Soyasaponin I

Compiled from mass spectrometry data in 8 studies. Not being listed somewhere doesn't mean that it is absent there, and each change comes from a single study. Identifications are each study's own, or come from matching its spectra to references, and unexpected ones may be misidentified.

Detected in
• cecal contents (Mus musculus); 2 studies
• edible part (Cicer arietinum); 1 study
• edible part (Glycine max); 1 study
• cecal contents (Mus musculus with Clostridioides difficile); 1 study
• feces (Mus musculus); 1 study
• cecum (Mus musculus with Escherichia coli); 1 study
• cecum (Mus musculus); 1 study
• colon mucosa (Mus musculus); 1 study
• stomach contents (Mus musculus); 1 study
• proximal small intestine contents (Mus musculus); 1 study
• mid small intestine contents (Mus musculus); 1 study
• distal small intestine contents (Mus musculus); 1 study
• edible part (Phaseolus vulgaris); 1 study
• feces (microbial community with Homo sapiens); 1 study

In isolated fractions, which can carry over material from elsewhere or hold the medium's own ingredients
• egg, polar extract (Apis mellifera); 1 study

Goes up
• luminal contents of the cecum of C57BL/6 mice; amoxicillin vs vehicle: 98-fold (n=6)
• luminal contents of the colon of C57BL/6 mice; amoxicillin vs vehicle: 52-fold (n=5)
• luminal contents of the distal small intestine of C57BL/6 mice; amoxicillin vs vehicle: 6.7-fold (n=6)
• luminal contents of the mid small intestine of C57BL/6 mice; amoxicillin vs vehicle: 4.9-fold (n=6)

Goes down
• stool of people with primary Clostridioides difficile infection; week 4 vs week 1 after diagnosis: 4.5-fold (n=36)